Protein content of nutrient-replete Trichodesmium erythraeum IMS101 grown at 380 ppm CO2 (rows 1–193 of 1354)

Trichodesmium erythraeum IMS101 is a filamentous marine cyanobacterium that fixes atmospheric nitrogen and supplies much of the new nitrogen in tropical and subtropical oceans. These whole-cell cultures come from a line kept for about seven years at 380 ppm CO2, roughly the present-day level. They were grown semi-continuously without combined nitrogen but with ample iron (250 nM) and phosphate (10 µM).

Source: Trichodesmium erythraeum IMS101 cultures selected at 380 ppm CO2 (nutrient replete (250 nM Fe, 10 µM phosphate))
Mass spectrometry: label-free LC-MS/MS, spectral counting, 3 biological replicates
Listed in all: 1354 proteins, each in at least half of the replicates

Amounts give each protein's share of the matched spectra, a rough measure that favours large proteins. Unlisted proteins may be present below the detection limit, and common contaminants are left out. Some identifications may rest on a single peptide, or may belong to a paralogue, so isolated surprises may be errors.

gene_or_accession	protein_name	abundance (%)
gi|113477732	groEL gene product	1.3
gi|113474165	groEL gene product	1.1
gi|113476898	F0F1 ATP synthase subunit beta	1.1
gi|113474344	tuf gene product	1.1
gi|113475502	6-phosphogluconate dehydrogenase	0.94
gi|113476230	S-adenosyl-L-homocysteine hydrolase	0.77
gi|113474321	transketolase	0.73
gi|113477810	rbcL gene product	0.71
gi|113477557	nitrogenase molybdenum-iron protein subunit alpha	0.68
gi|113474669	5-methyltetrahydropteroyltriglutamate/homocysteine S-methyltransferase	0.67
gi|113475044	dnaK gene product	0.66
gi|113477558	nitrogenase molybdenum-iron protein subunit beta	0.65
gi|113474565	transketolase	0.58
gi|113477289	L-glutamine synthetase	0.55
gi|113476064		0.53
gi|113477547	heat shock protein 90	0.52
gi|113477556	nitrogenase iron protein subunit NifH	0.51
gi|113477125	allophycocyanin subunit beta	0.5
gi|113475840	F0F1 ATP synthase subunit alpha	0.5
gi|113476890	pgk gene product	0.49
gi|113477000	Cna B-type	0.48
gi|113474751	glpX gene product	0.48
gi|113474176	transaldolase/EF-hand domain-containing protein	0.47
gi|113477460	glyceraldehyde-3-phosphate dehydrogenase	0.46
gi|113477303	carbonate dehydratase	0.46
gi|113477519	fructose-1,6-bisphosphate aldolase	0.44
gi|113476830	hypothetical protein	0.41
gi|113475559	peptidase-like protein	0.39
gi|113474786	phycobilisome protein	0.39
gi|113474533	glucose-6-phosphate 1-dehydrogenase	0.39
gi|113477306	microcompartments protein	0.38
gi|113474776	phycobilisome protein	0.38
gi|113476263	nitroreductase	0.38
gi|113474788	phycobilisome protein	0.37
gi|113476515	rpoB gene product	0.37
gi|113477901	hypothetical protein	0.36
gi|113477981	hypothetical protein	0.35
gi|113475234	polynucleotide phosphorylase/polyadenylase	0.35
gi|113478043	30S ribosomal protein S1	0.35
gi|113478041	S-adenosylmethionine synthetase	0.34
gi|113474293	hemolysin-type calcium-binding protein	0.33
gi|113474996	carbohydrate-selective porin OprB	0.32
gi|113477454	pgi gene product	0.32
gi|113474335	glutamate synthase	0.32
gi|113475659	extracellular solute-binding protein	0.31
gi|113477865	carbohydrate-selective porin OprB	0.31
gi|113477132	oxidoreductase FAD/NAD(P)-binding protein	0.31
gi|113476207	aldehyde dehydrogenase	0.31
gi|113477043	sulfite reductase subunit beta	0.3
gi|113476513	DNA-directed RNA polymerase subunit beta'	0.3
gi|113475994	peptidase S8/S53 subtilisin kexin sedolisin	0.3
gi|113477612	D-3-phosphoglycerate dehydrogenase	0.3
gi|113474949	peptidase M16C associated	0.29
gi|113476891	extracellular solute-binding protein	0.29
gi|113475560	peptidase-like protein	0.29
gi|113475349	flavodoxin FldA	0.29
gi|113474775	phycobilisome protein	0.28
gi|113474169	glucose-methanol-choline oxidoreductase	0.28
gi|113477864	carbohydrate-selective porin OprB	0.28
gi|113476707	serine--glyoxylate transaminase	0.27
gi|113477803	3-isopropylmalate dehydrogenase	0.27
gi|113475969	vesicle-fusing ATPase	0.27
gi|113475851	phycobilisome linker polypeptide	0.26
gi|113475637	peptidase-like protein	0.26
gi|113478115	glutathione reductase	0.26
gi|113475629	cyanophycin synthetase	0.26
gi|113476808	PfkB protein	0.26
gi|113475839	F0F1 ATP synthase subunit gamma	0.26
gi|113477413	translation initiation factor 2	0.25
gi|113477795	glgC gene product	0.25
gi|113474068	redoxin	0.25
gi|113474442	tig gene product	0.25
gi|113478019	secA gene product	0.25
gi|113474534	OpcA protein	0.24
gi|113476711	dihydrolipoamide dehydrogenase	0.24
gi|113477739	ketol-acid reductoisomerase	0.24
gi|113478369	phycocyanin subunit beta	0.24
gi|113474187	peptidase M1, membrane alanine aminopeptidase	0.24
gi|113477275	beta-ketoacyl synthase	0.23
gi|113475505	glycogen branching protein	0.23
gi|113477219	FtsH peptidase	0.23
gi|113477129	phosphoribulokinase	0.23
gi|113474933	translation elongation factor Ts (EF-Ts)	0.23
gi|113477553	nitrogenase cofactor biosynthesis protein NifB	0.22
gi|113477354	phycobilisome linker polypeptide	0.22
gi|113475793	glgA gene product	0.22
gi|113475499	branched-chain alpha-keto acid dehydrogenase subunit E2	0.21
gi|113476098	UDP-glucose 6-dehydrogenase	0.21
gi|113474696	argininosuccinate synthase	0.21
gi|113476893		0.21
gi|113477397	redoxin	0.21
gi|113477249	photosystem I protein PsaD	0.21
gi|113476972	hemolysin-type calcium-binding protein	0.21
gi|113477126	phycobilisome protein	0.21
gi|113474322	3-oxoacyl-(acyl carrier protein) synthase II	0.2
gi|113476462	carB gene product	0.2
gi|113474997	cysteine synthase	0.2
gi|113474515	bifunctional aconitate hydratase 2/2-methylisocitrate dehydratase	0.2
gi|113475196	chromosome segregation ATPase-like protein	0.2
gi|113478049	psaA gene product	0.2
gi|113476547	3-dehydroquinate synthase	0.2
gi|113474993	photosystem II D2 protein (photosystem q(a) protein)	0.19
gi|113474102	class V aminotransferase	0.19
gi|113477167	glycogen/starch/alpha-glucan phosphorylase	0.19
gi|113476213	ribulose-phosphate 3-epimerase	0.19
gi|113476562	rplO gene product	0.19
gi|113477525	phycobilisome linker polypeptide	0.19
gi|113474160	50S ribosomal protein L11	0.19
gi|113474380	photosystem II 44 kDa subunit reaction center protein	0.19
gi|113474884	hypothetical protein	0.18
gi|113477282	dimethylaniline monooxygenase	0.18
gi|113474789	phycobilisome linker polypeptide	0.18
gi|113475609	hypothetical protein	0.18
gi|113476970	hemolysin-type calcium-binding protein	0.18
gi|113473955	dihydroxy-acid dehydratase	0.18
gi|113476951	L-proline dehydrogenase / delta-1-pyrroline-5-carboxylate dehydrogenase	0.18
gi|113475370	fructose-bisphosphate aldolase	0.18
gi|113475715	FAD-dependent pyridine nucleotide-disulfide oxidoreductase	0.18
gi|113475497	AMP-dependent synthetase and ligase	0.18
gi|113474343	fusA gene product	0.17
gi|113477841	GTP-binding protein TypA	0.17
gi|113476382	eno gene product	0.17
gi|113475038	4-alpha-glucanotransferase	0.17
gi|113475080	hemolysin-type calcium-binding protein	0.17
gi|113474351	ribonuclease	0.17
gi|113475718	gatA gene product	0.17
gi|113476308	glycosyl transferase family protein	0.17
gi|113475527	transcriptional regulator AbrB	0.17
gi|113477808	ribulose 1,5-bisphosphate carboxylase small subunit	0.17
gi|113476232	sat gene product	0.17
gi|113474276	UDP-sulfoquinovose synthase	0.16
gi|113477046	hypothetical protein	0.16
gi|113477079	isoleucyl-tRNA synthetase	0.16
gi|113476824	IMP dehydrogenase subunit	0.16
gi|113476672	glycine amidinotransferase	0.16
gi|113476465	glyceraldehyde-3-phosphate dehydrogenase	0.16
gi|113476555	DNA-directed RNA polymerase subunit alpha	0.16
gi|113475180	type 11 methyltransferase	0.16
gi|113478335	hypothetical protein	0.16
gi|113474456	hypothetical protein	0.16
gi|113476514	DNA-directed RNA polymerase subunit gamma	0.16
gi|113474915	ndk gene product	0.16
gi|113476337	glutamate-1-semialdehyde aminotransferase	0.16
gi|113473990	leucyl aminopeptidase	0.16
gi|113475716	pheT gene product	0.16
gi|113477011	hypothetical protein	0.16
gi|113475301	nucleoid protein Hbs	0.16
gi|113474075	3-deoxy-7-phosphoheptulonate synthase	0.16
gi|113477554	class V aminotransferase	0.16
gi|113477752	threonine synthase	0.15
gi|113474056	Rho termination factor-like protein	0.15
gi|113477524	phycobilisome linker polypeptide	0.15
gi|113476943	fabG gene product	0.15
gi|113478097	hypothetical protein	0.15
gi|113477448	hypothetical protein	0.15
gi|113474902	purH gene product	0.15
gi|113474531	fructose-1,6-bisphosphatase	0.15
gi|113476202	periplasmic protein TonB links inner and outer membranes-like	0.15
gi|113475986	aspS gene product	0.15
gi|113476265	glyA gene product	0.15
gi|113475824	phosphoglycerate mutase	0.15
gi|113475447	type 12 methyltransferase	0.15
gi|113477420	malate dehydrogenase	0.15
gi|113474443	aspartate-semialdehyde dehydrogenase	0.14
gi|113478393	transketolase, central region	0.14
gi|113476546	caffeoyl-CoA O-methyltransferase	0.14
gi|113475322	photosystem I reaction center protein PsaF III	0.14
gi|113474864	phosphoglucomutase	0.14
gi|113474939	coproporphyrinogen III oxidase	0.14
gi|113475841	F0F1 ATP synthase subunit delta	0.14
gi|113475595	acetolactate synthase	0.14
gi|113477336	rpsF gene product	0.14
gi|113477281	hypothetical protein	0.14
gi|113477602	DNA gyrase subunit A	0.14
gi|113475971	gas vesicle synthesis proteinGvpLGvpF	0.14
gi|113474358	GDP-mannose 4,6-dehydratase	0.14
gi|113473992	isocitrate dehydrogenase	0.14
gi|113475208		0.14
gi|113475421	heat shock protein GrpE	0.14
gi|113474342	30S ribosomal protein S7	0.14
gi|113478031	oligopeptidase A	0.14
gi|113477502	phage shock protein A PspA	0.14
gi|113474869	phage tail Collar	0.14
gi|113478283	hypothetical protein	0.14
gi|113477400	aldose 1-epimerase	0.14
gi|113476720	sigma 54 modulation protein / 30S ribosomal protein S30P	0.14
gi|113475628	cyanophycinase	0.14
gi|113475478	hypothetical protein	0.14
gi|113476576	rplB gene product	0.13
gi|113474871	hypothetical protein	0.13
gi|113476579	rplC gene product	0.13
gi|113474325	photosystem I subunit VII	0.13
gi|113476324	homoaconitate hydratase family protein	0.13

The chaperonin GroEL, ATP synthase beta subunit and elongation factor Tu lead the list. The nitrogenase MoFe protein subunits and the iron protein NifH also rank among the most abundant proteins, as expected for a cyanobacterium actively fixing N2. RuBisCO large subunit, Calvin cycle and pentose phosphate enzymes, and several phycobilisome proteins are also prominent.